## Escherichia coli rpmD (Large ribosomal subunit protein uL30) [P0AG51]

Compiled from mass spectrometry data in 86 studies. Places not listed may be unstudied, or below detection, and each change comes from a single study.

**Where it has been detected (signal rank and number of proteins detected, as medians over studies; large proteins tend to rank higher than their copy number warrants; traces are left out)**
- cultured cells (Escherichia coli with Escherichia phage hildybeyeler): no. 47 of 2400 (1 study)
- cultured cells (Escherichia coli with Eggerthella lenta): no. 83 of 1300 (1 study)
- cultured cells (Escherichia coli with Escherichia virus T7): no. 140 of 2700 (1 study)
- biofilm: no. 130 of 2100 (2 studies, 16 to 250)
- cultured cells: no. 190 of 1600 (69 studies, middle half 84 to 310)
- cultured cells (Escherichia coli with Piromyces finnis): no. 190 of 1600 (1 study)
- adhered cells: no. 340 of 1000 (1 study)
- SNU-C5 cells (Homo sapiens with Escherichia coli): no. 5100 of 9100 (1 study)

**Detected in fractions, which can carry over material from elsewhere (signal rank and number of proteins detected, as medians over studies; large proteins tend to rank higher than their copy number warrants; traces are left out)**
- cultured cells, soluble fraction: no. 13 of 2100 (1 study)
- cultured cells, 50S ribosomal subunits: no. 11 of 560 (1 study)
- cultured cells, soluble high molecular weight fraction: no. 42 of 1800 (1 study)
- cultured cells, 50S ribosomal particles: no. 30 of 860 (1 study)
- cultured cells, biomineralized gold nanoparticles: no. 16 of 230 (1 study)
- cultured cells, insoluble fraction: no. 82 of 1900 (3 studies, 35 to 160)
- cultured cells, 40S particles: no. 61 of 1000 (1 study)
- cultured cells, ribosomes: no. 42 of 460 (2 studies, 38 to 46)
- cultured cells, Tris-soluble fraction: no. 120 of 830 (1 study)
- cultured cells, extracellular vesicles: no. 150 of 750 (1 study)
- cultured cells, protein aggregates: no. 280 of 2400 (1 study)
- cultured cells, 20S particles: no. 200 of 1100 (1 study)
- cultured cells, Tris/Triton X-100-soluble fraction: no. 180 of 820 (1 study)
- cultured cells, 30S ribosomal particles: no. 220 of 1000 (1 study)

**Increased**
- EPEC-0 infection (2 h) vs uninfected — human SNU-C5 colorectal cancer cells — 14-fold (n=2)
- EPEC-1 infection (2 h) vs uninfected — human SNU-C5 colorectal cancer cells — 68-fold (n=2)
- EPEC-2 infection (2 h) vs uninfected — human SNU-C5 colorectal cancer cells — 54-fold (n=2)
- EPEC-1 TirAA infection (2 h) vs uninfected — human SNU-C5 colorectal cancer cells — 86-fold (n=2)

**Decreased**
- periplasmic hGH production (OmpA signal peptide) vs empty vector — Escherichia coli W3110 Δrha cells carrying a rhamnose-inducible expression vector, grown in LB — 2.1-fold (n=3)
- periplasmic hGH production (PhoA signal peptide) vs empty vector — Escherichia coli W3110 Δrha cells carrying a rhamnose-inducible expression vector, grown in LB — 3.7-fold (n=3)
- 40S particles vs 50S particles, both in rneΔMTS strain — 40S particles from sucrose gradients of Escherichia coli K-12 cells vs 50S ribosomal particles from sucrose gradients of Escherichia coli K-12 cells — 4-fold (n=4)
- early stationary phase vs exponential phase — Escherichia coli K-12 DH5α cells grown in M9LB medium — 1.4-fold (n=3)
- tusA deletion vs wild type — Escherichia coli BW25113 cells grown anaerobically in LB with nitrate — 1.6-fold (n=3)
- K4M-derived strains (cnFDH) vs K4e parent (psFDH), during mevalonate production — formatotrophic engineered Escherichia coli strains carrying a mevalonate pathway plasmid, grown on formate and glucose — 4.2-fold (n=4)
- K4M* strain vs K4e parental strain, during mevalonate production — engineered formatotrophic Escherichia coli K4 strains carrying the mevalonate pathway plasmid — 3.5-fold (n=4)
- evolved K4Me1 vs K4e parental strain, during mevalonate production — engineered formatotrophic Escherichia coli K4 strains carrying the mevalonate pathway plasmid — 4.1-fold (n=4)
- evolved K4Me2 vs K4e parental strain, during mevalonate production — engineered formatotrophic Escherichia coli K4 strains carrying the mevalonate pathway plasmid — 5.9-fold (n=4)
- K4M* strain vs K4e parental strain — engineered formatotrophic Escherichia coli K4 strains — 2-fold (n=3); this study has 2 more such comparisons
- evolved clones after 18 rounds of adaptive evolution vs starting unevolved strain — engineered fermentation-deficient Escherichia coli CM15 strain expressing the rBOX fatty-alcohol pathway, grown on glucose in M9 medium — 2.9-fold (n=3)
- Resc4 expression vs natural metC expression — soluble fraction of E. coli delta metC cells grown in minimal medium to stationary phase — 2.2-fold (n=3)

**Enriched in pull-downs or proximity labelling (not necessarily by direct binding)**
- probe A-PM-P2 10 µM vs DMSO — probe-labelled Escherichia coli K-12 cells, avidin pull-down — quantified only in probe 10 µM (n=4)
- probe A-PM-P2 50 µM vs DMSO — probe-labelled Escherichia coli K-12 cells, avidin pull-down — quantified only in probe 50 µM (n=4)
- DXPS-ABP 1 adduct pull-down vs biotin control — pull-downs from Escherichia coli MG1655 lysate with immobilized DXPS-ABP 1 adducts — 2.2-fold (n=3, technical repeats)

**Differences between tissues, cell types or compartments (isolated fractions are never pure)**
- Tris/Triton X-100-soluble fraction vs Tris-soluble fraction — Escherichia coli K-12 MG1655 cells grown in LB to early stationary phase — 1.6-fold higher (n=3)
- Tris/SDS-soluble fraction vs Tris-soluble fraction — Escherichia coli K-12 MG1655 cells grown in LB to early stationary phase — 1.8-fold lower (n=3)
- outer membrane vesicles vs parent whole bacteria — Escherichia coli cultured cells — 2.6-fold higher (n=3)